**bipA (Putative outer membrane ligand binding protein OS), Bordetella pertussis [Q7VZ27]**

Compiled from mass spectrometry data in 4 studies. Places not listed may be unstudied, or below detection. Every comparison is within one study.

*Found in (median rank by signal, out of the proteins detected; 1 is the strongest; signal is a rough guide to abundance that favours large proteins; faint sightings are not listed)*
cultured cells; #180 of 1500 (4 studies, 16 to 240)

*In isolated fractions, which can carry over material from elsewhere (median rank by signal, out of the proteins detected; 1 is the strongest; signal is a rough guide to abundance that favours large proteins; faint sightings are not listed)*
cultured cells, culture medium; #2 of 710 (1 study)

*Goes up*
Bordetella pertussis Tohama I bacterial cells grown in Stainer-Scholte medium; JN1 rplN 5'-UTR mutant vs wild type: 2.4-fold (n=3)
TCA-precipitated culture supernatant of Bordetella pertussis Tohama I grown in Stainer-Scholte medium; JN1 rplN 5'-UTR mutant vs wild type: 1.7-fold (n=3)